Bos taurus MGARP, Protein MGARP

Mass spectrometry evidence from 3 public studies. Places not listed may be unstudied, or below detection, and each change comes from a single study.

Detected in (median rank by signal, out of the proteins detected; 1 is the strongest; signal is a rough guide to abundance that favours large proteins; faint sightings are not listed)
cumulus cells; rank 720 of 2100 (1 study)

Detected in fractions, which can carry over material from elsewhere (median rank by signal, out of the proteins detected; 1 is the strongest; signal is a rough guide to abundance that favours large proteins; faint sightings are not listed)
rod outer segments, membranes; rank 93 of 2900 (1 study)
lens cortex, insoluble fraction; rank 220 of 1200 (1 study)

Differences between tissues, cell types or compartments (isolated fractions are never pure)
insoluble fraction of lens cortex fiber cells from bovine lenses; outer cortex region 1 vs outer cortex region 2: 2× higher (n=4)
soluble fraction of lens cortex fiber cells from bovine lenses; outer cortex region 1 vs outer cortex region 2: 2.5× higher (n=4)